## Transcription factor 12 (Tcf12), Mus musculus [Q61286]

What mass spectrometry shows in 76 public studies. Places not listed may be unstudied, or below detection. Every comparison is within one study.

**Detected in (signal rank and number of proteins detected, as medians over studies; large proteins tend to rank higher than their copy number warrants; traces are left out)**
  fetal liver HSPCs | #1100 of 3800 (1 study)
  muscle-tendon junction | #1200 of 3400 (1 study)
  T cells | #1800 of 6100 (1 study)
  posterior presomitic mesoderm | #2400 of 7400 (1 study)
  somites | #2500 of 7500 (1 study)
  embryo head | #2600 of 7400 (1 study)
  thymus | #2800 of 7800 (3 studies, 2500 to 3600)
  anterior presomitic mesoderm | #2800 of 7500 (1 study)
  skeletal muscle | #2300 of 4900 (2 studies, 900 to 3700)
  lung tumor | #2500 of 4400 (1 study)
  ML-1 cells | #3300 of 7000 (1 study)
  head | #3100 of 5800 (1 study)
  Neuro-2a cells | #3500 of 7200 (2 studies, 1900 to 5000)
  bone marrow pro/pre-B cells | #2600 of 4200 (1 study)
  RAW264.7 cells | #2900 of 4900 (1 study)
  heart | #2900 of 4900 (1 study)
  spinal cord stem cell cultures | #3800 of 7700 (1 study)
  retinal progenitor cells | #3000 of 4700 (1 study)
  Ba/F3 cells | #3400 of 5700 (1 study)
  embryonic fibroblasts | #3700 of 6800 (7 studies, 3000 to 4900)
  glomerulus | #3900 of 7400 (2 studies, 3100 to 4800)
  embryo | #3500 of 5700 (1 study)
  pancreatic epithelial cells | #3400 of 5400 (1 study)
  Paneth cells (Mus musculus with Salmonella enterica) | #3200 of 4600 (1 study)
  C2C12 cells | #4000 of 7200 (1 study)
  NIH-3T3 cells | #3900 of 6800 (1 study)
  blood progenitor cells | #4300 of 8300 (1 study)
  spermatogonia | #4100 of 7300 (1 study)
  retina | #4200 of 7700 (1 study)
  muscle stem cells | #3700 of 5800 (2 studies, 3300 to 4100)
  neuroblastoma tumor | #4600 of 8200 (2 studies, 2900 to 6400)
  spleen | #4600 of 8100 (5 studies, 1200 to 5700)
  E0771 cells | #4000 of 6000 (1 study)
  hematopoietic progenitor cells | #4200 of 6600 (1 study)
  CD8+ T cells | #4600 of 7300 (2 studies, 4200 to 4900)
  lung | #4800 of 7400 (2 studies, 4300 to 5300)
  microglia | #4800 of 7000 (3 studies, 3500 to 6500)
  B16-F10 cells | #5100 of 7400 (1 study)
  testis | #6600 of 9600 (2 studies, 5800 to 7300)

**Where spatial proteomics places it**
  nucleus, including nuclear pore complex | cortical neurons

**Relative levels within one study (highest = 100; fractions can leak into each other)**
  fractions of neural stem cells: nucleus 100, whole 97, cytosol 35

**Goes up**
  LPS + IL-4 stimulation vs naive — primary B cells from mouse lymph nodes, activated in culture — 2.7-fold (n=3)
  activated vs naive — primary B cells from mouse lymph nodes — 3.8-fold (n=3)
  LPS and IL-4 (24 h) vs naive — CD19+ B cells sorted from lymph nodes of adult C57BL/6 mice — 4.7-fold (n=3)
  anti-CD40 (40 h) vs naive — B cells purified from lymph nodes of adult C57BL/6 mice — 2.9-fold (n=3)
  anti-CD40 + IL-4 (40 h) vs naive — B cells purified from lymph nodes of adult C57BL/6 mice — 9.6-fold (n=3)
  anti-IgM (40 h) vs naive — B cells purified from lymph nodes of adult C57BL/6 mice — 6.5-fold (n=3)
  anti-IgM + anti-CD40 (40 h) vs naive — B cells purified from lymph nodes of adult C57BL/6 mice — 8.2-fold (n=3); this study has 2 more such comparisons
  late G1 (high phospho-Rb) vs G0/early G1 (low phospho-Rb) — activated OT-1 CD8 T cells expanded in culture from mouse lymph nodes, fixed and sorted by cell cycle phase — 1.5-fold (n=3)
  24 h of epiblast-like cell induction vs untreated — mouse embryonic stem cells (E14TG2a) differentiated towards epiblast-like cells — 1.9-fold (n=4)
  wild-type Citrobacter rodentium infection vs uninfected — intestinal epithelial cells isolated from the colon of mice — 2-fold (n=2)
  Psmb7 knockout vs ROSA control knockout, both stimulated with LPS — RAW264.7-Dox-Cas9 mouse macrophage cells with Cas9 induced by doxycycline — 1.6-fold (n=3)

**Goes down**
  adenine-induced chronic kidney disease vs control diet, both vehicle-treated — tibial bone marrow of adult male C57BL/6JCrl mice — 1.8-fold (n=5)
  4 weeks vs 1 week of age — brain of C57BL/6J mice — 1.6-fold (n=9)
  CD3/CD28 activation for 48 h vs non-stimulated, empty vector — primary CD4+ T cells from mice transduced with an empty vector — 1.9-fold (n=4)
  C. rodentium-attached vs non-attached cells, wild-type infection at 6 dpi — EpCAM+ colonic epithelial cells sorted from distal colon of C57BL/6 mice — 1.6-fold (n=3)
  Elp3 knockout vs control, both with 50 nM rapamycin — mouse EPP2 pancreatic cancer cells with doxycycline-induced Cas9 — 1.7-fold (n=5)
  Slc6a6 (TauT) knockout vs wild type — Lin-negative leukemia stem cells sorted from spleens of leukemic mice — 2.1-fold (n=5)
  IgE and IL-33 vs untreated — cultured primary mouse mast cells — 1.8-fold (n=4)
  IL-4 and IL-33 vs untreated — cultured primary mouse mast cells — 1.7-fold (n=4)
  IgE, IL-4 and IL-33 vs untreated — cultured primary mouse mast cells — 1.6-fold (n=4)
  osmotic stress (sucrose 450 mosm/L, 24 h) vs control medium, both mock transfected — mouse embryonic fibroblast (MEF) cells — quantified only in mock control (n=5)
  E15.5 vs E14 — neocortex lysate of CD-1 mice — 2-fold (n=3)
  postnatal day 10 vs day 5 — oocytes isolated from mouse ovaries — 1.7-fold (n=6)
  postnatal day 15 vs day 10 — oocytes isolated from mouse ovaries — 2.2-fold (n=6)
  4 weeks vs 1 week of age — spleen of C57BL/6J mice — 1.7-fold (n=10)
  8 weeks vs 4 weeks of age — spleen of C57BL/6J mice — 1.6-fold (n=10)

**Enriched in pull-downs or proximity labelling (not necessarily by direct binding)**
  HA-IKZF1 wild-type pull-down vs control cells pull-down — anti-HA pull-downs from mouse B3 pre-B cells — 24-fold (n=3)
  ID4 pull-down vs IgG control — anti-ID4 pull-downs from mouse Comma-Dβ mammary epithelial cells vs anti-IgG pull-downs from mouse Comma-Dβ mammary epithelial cells — 3.2-fold (n=6)
  biotin-labelled p300 proximity pull-down vs no-biotin control — streptavidin pull-downs from mouse gastruloids expressing a p300 proximity-labelling fusion — 4-fold (n=3)

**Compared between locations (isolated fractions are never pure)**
  nucleus vs cytosol — mouse neural stem cells — 2.8-fold higher (n=4)

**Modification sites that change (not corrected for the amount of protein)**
  S333 phosphorylation (Q61286): JAK2 V617F vs wild-type JAK2, both untreated — mouse Ba/F3 pro-B cells expressing JAK2 — 3-fold higher (n=4)
  S333 phosphorylation (Q61286): EPO vs untreated, wild-type JAK2 — mouse Ba/F3 pro-B cells expressing JAK2 — 2.5-fold higher (n=4)
  S333 phosphorylation (Q61286): ruxolitinib and EPO vs EPO alone, wild-type JAK2 — mouse Ba/F3 pro-B cells expressing JAK2 — 2.3-fold lower (n=4)
  S386 phosphorylation (Q61286): EPO vs untreated, wild-type JAK2 — mouse Ba/F3 pro-B cells expressing JAK2 — 2.3-fold higher (n=4)
  S386 phosphorylation (Q61286): ruxolitinib and EPO vs EPO alone, wild-type JAK2 — mouse Ba/F3 pro-B cells expressing JAK2 — 1.5-fold lower (n=4)
  S386 phosphorylation (Q61286): 72 h of epiblast-like cell induction vs untreated — mouse embryonic stem cells (E14TG2a) differentiated towards epiblast-like cells — 3.4-fold higher (n=4)
  S564 phosphorylation (Q61286): HBSS starvation (1 h) vs fed DMEM, in ULK1-re-expressing cells — ULK1/ULK2 double knockout mouse embryonic fibroblasts — 1.6-fold lower (n=5)
  S583 phosphorylation (Q61286): insulin stimulation vs no insulin, both untreated — 3T3-L1 adipocytes differentiated in culture from fibroblasts — 2.8-fold higher (n=4)
  S583 phosphorylation (Q61286): insulin (100 nM, 10 min) vs no insulin, in control cells — mouse 3T3-L1 adipocytes differentiated in culture — 3-fold higher (n=6)
  S583 phosphorylation (Q61286): insulin (100 nM, 10 min) vs no insulin, in chronic insulin-treated cells — mouse 3T3-L1 adipocytes differentiated in culture — 2.1-fold higher (n=4)
  S583 phosphorylation (Q61286): insulin (100 nM, 10 min) vs no insulin, in dexamethasone-treated cells — mouse 3T3-L1 adipocytes differentiated in culture — 2.6-fold higher (n=4)
  S583 phosphorylation (Q61286): insulin (100 nM, 10 min) vs no insulin, in TNF-treated cells — mouse 3T3-L1 adipocytes differentiated in culture — 2.2-fold higher (n=4); this study has 2 more such comparisons
  S583 phosphorylation (Q61286): JAK2 V617F vs wild-type JAK2, both untreated — mouse Ba/F3 pro-B cells expressing JAK2 — 1.6-fold higher (n=4)
  S583 phosphorylation (Q61286): ruxolitinib and EPO vs EPO alone, wild-type JAK2 — mouse Ba/F3 pro-B cells expressing JAK2 — 2.8-fold lower (n=4)
  S583 phosphorylation (Q61286): quizartinib (24 h) vs untreated — mouse Ba/F3 cells expressing FLT3-ITD with the insertion in the juxtamembrane domain — 2.5-fold lower (n=4)
  S583 phosphorylation (Q61286): HBSS starvation (1 h) vs fed DMEM, in ULK1-re-expressing cells — ULK1/ULK2 double knockout mouse embryonic fibroblasts — 2-fold lower (n=5)
  S583 phosphorylation (Q61286): 4OHT induction of cRAF-ErT2 (2 h) vs non-induced, both with DMSO — Erk1-knockout, Erk2-null mouse embryonic stem cells expressing analogue-sensitive Erk2 Q103A and inducible cRAF-ErT2 — 1.6-fold higher (n=3)
  S79 phosphorylation (Q61286): chronic insulin vs untreated, both insulin-stimulated — mouse 3T3-L1 adipocytes differentiated in culture — 1.9-fold higher (n=4)
  S79 phosphorylation (Q61286): 72 h of epiblast-like cell induction vs untreated — mouse embryonic stem cells (E14TG2a) differentiated towards epiblast-like cells — 8-fold higher (n=4)
  S79 phosphorylation (Q61286): Fgfr2 lacking exon 18 overexpression vs GFP — mouse NMuMG mammary epithelial cells stably expressing the indicated construct — 2.8-fold higher (n=4)
  S79 phosphorylation (Q61286): Fgfr2 lacking exon 18 vs full-length Fgfr2 — mouse NMuMG mammary epithelial cells stably expressing the indicated construct — 1.9-fold higher (n=4)
  S83 phosphorylation (Q61286): dexamethasone vs untreated, both insulin-stimulated — mouse 3T3-L1 adipocytes differentiated in culture — 3.7-fold higher (n=4)
  S89 phosphorylation (Q61286): 72 h of epiblast-like cell induction vs untreated — mouse embryonic stem cells (E14TG2a) differentiated towards epiblast-like cells — 5.9-fold higher (n=4)